# Mus musculus Secisbp2l, Selenocysteine insertion sequence-binding protein 2-like [Q6A098]

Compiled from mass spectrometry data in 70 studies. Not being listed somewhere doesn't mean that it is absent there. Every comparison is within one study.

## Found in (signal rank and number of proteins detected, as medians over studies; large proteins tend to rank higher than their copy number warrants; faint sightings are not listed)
Hoxb8-derived macrophages: #1500 of 4300 (1 study)
thymus: #2400 of 8000 (1 study)
subcutaneous adipose tissue: #2800 of 6200 (2 studies, 610 to 5000)
visceral adipose tissue: #2800 of 6300 (2 studies, 660 to 5000)
naive CD4+ T cells: #2500 of 4500 (1 study)
astrocytes: #3200 of 6800 (2 studies, 2700 to 3600)
sciatic nerve: #3100 of 6400 (5 studies, 800 to 4000)
bone marrow-derived macrophages: #3300 of 7100 (2 studies, 2700 to 4000)
C2C12 cells: #3900 of 7200 (1 study)
MH22a cells: #3600 of 6300 (1 study)
B cells: #4000 of 7500 (1 study)
bEnd.3 cells: #3400 of 5600 (1 study)
mast cells: #3900 of 6600 (1 study)
ML-1 cells: #4200 of 7000 (1 study)
IMG microglial cells: #4700 of 8300 (1 study)
liver: #4400 of 7200 (15 studies, middle half 4000 to 4700)
retina: #4600 of 7700 (1 study)
colon epithelial cells: #4500 of 7300 (2 studies, 3800 to 5200)
brown adipose tissue: #4700 of 7900 (1 study)
blood progenitor cells: #4900 of 8300 (1 study)
glomeruli: #5300 of 9700 (1 study)
activated B cells: #4700 of 7800 (2 studies, 4100 to 5400)
kidney: #5800 of 11000 (1 study)
CD4+ T cells: #4900 of 7500 (2 studies, 4600 to 5200)
striatum: #5400 of 8800 (1 study)
lung: #5500 of 9100 (3 studies, 3300 to 6000)
spleen: #5000 of 7300 (2 studies, 4000 to 6000)
intestine: #5300 of 8000 (1 study)
embryonic fibroblasts: #5500 of 8400 (2 studies, 4700 to 6300)
CD8+ T cells: #5300 of 7700 (1 study)
brain: #6100 of 9400 (3 studies, 5100 to 6100)

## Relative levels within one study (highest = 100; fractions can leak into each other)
sciatic nerve 100, dorsal root ganglion 39

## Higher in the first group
B cells purified from lymph nodes of adult C57BL/6 mice; anti-CD40 + IL-4 (40 h) vs naive: 1.5x (n=3)
B cells purified from lymph nodes of adult C57BL/6 mice; anti-IgM + IL-4 (40 h) vs naive: 2.2x (n=3)
in vitro activated cytotoxic T lymphocytes from mouse, maintained in IL-2; Usp30 knockout vs wild type, both restimulated with anti-CD3 for 4.5 h: 1.7x (n=4)
immortalized bone-marrow-derived macrophages from mice; Pam3CSK4 priming then transfected Kdo2-lipid A vs untreated: quantified only in Primed + Kdo2 (n=3)
intestinal epithelial cells isolated from the colon of mice; wild-type Citrobacter rodentium infection vs uninfected: 1.5x (n=2)
kidney of C57BL/6J mice; 4 weeks vs 1 week of age: 2.1x (n=10)
quiescent primary lung fibroblasts from mice, grown to confluence in culture; 32 °C vs 37 °C, both in 350 mOsm/l medium: 1.4x (n=2)
mouse macrophages in culture; Neisseria OMVs (50 µg/mL, 24 h) vs PBS: 2x (n=3)
subcutaneous white adipose tissue of male C57BL/6J mice; cold (5 °C) vs thermoneutral (30 °C), 3 weeks: 2.1x (n=5)
in vitro-expanded IL-17-producing γδ T cells from mouse lymph nodes; IL-1β and IL-23 (psoriatic) vs IL-7 alone (homeostatic): 1.6x (n=12)

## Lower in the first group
decellularized extracellular matrix of colon from mice; DSS colitis day 80 vs healthy: 1.6x (n=5)
allograft tumors of mouse melanoma cells grown in C57BL/6 mice; Ndufs4 knockout vs non-targeting control: 2.1x (n=4)
oocyte-like cells (mini-oocytes) induced in culture from mouse embryonic stem cells vs fully grown oocytes collected from ovaries of mice; 4F mini-oocytes (day 21) vs in vivo fully grown oocytes: quantified only in In vivo oocytes (n=3)
oocyte-like cells (mini-oocytes) induced in culture from mouse embryonic stem cells vs fully grown oocytes collected from ovaries of mice; 8F mini-oocytes (day 21) vs in vivo fully grown oocytes: quantified only in In vivo oocytes (n=3)
sciatic nerve of C57BL/6J mice; 14-week-old vs 4-week-old females: 2.2x (n=3)

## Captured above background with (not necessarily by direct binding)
RNA-bound peptides from brain cells of 12-week-old wild-type and R6/2 Huntington's disease model mice; UV cross-linked vs non-cross-linked, wild type: quantified only in WT UV (n=5)
RNA-bound peptides from brain cells of 12-week-old wild-type and R6/2 Huntington's disease model mice; UV cross-linked vs non-cross-linked, R6/2 model: quantified only in HD UV (n=5)
anti-FLAG pull-downs from Eif4a2-knockout mouse embryonic stem cells; FLAG-Eif4a2 isoform 1 pull-down vs empty FLAG vector: quantified only in Eif4a2 iso1 (n=3)

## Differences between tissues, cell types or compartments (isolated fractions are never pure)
mouse neural stem cells; nucleus vs whole cell input: 2.4x lower (n=4)

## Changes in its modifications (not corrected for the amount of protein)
S251 phosphorylation (Q6A098): quiescent primary lung fibroblasts from mice, grown to confluence in culture; 32 °C vs 37 °C, both in 350 mOsm/l medium: 1.3x higher (n=2)
S270 phosphorylation (Q6A098): Erk1-knockout, Erk2-null mouse embryonic stem cells expressing analogue-sensitive Erk2 Q103A and inducible cRAF-ErT2; 4OHT induction of cRAF-ErT2 (2 h) vs non-induced, both with DMSO: 1.3x lower (n=3)
S897 phosphorylation (Q6A098): mouse Ba/F3 pro-B cells expressing JAK2; EPO vs untreated, wild-type JAK2: quantified only in WT EPO (n=4)
S897 phosphorylation (Q6A098): mouse Ba/F3 pro-B cells expressing JAK2 V617F; Ybx1 shRNA knockdown vs non-targeting shRNA: 1.9x lower (n=4)
S897 phosphorylation (Q6A098): quiescent primary lung fibroblasts from mice, grown to confluence in culture; 450 mOsm/l medium vs 350 mOsm/l control, both at 37 °C: 1.4x higher (n=2)
S897 phosphorylation (Q6A098): quiescent primary lung fibroblasts from mice, grown to confluence in culture; 32 °C vs 37 °C, both in 350 mOsm/l medium: 1.3x higher (n=2)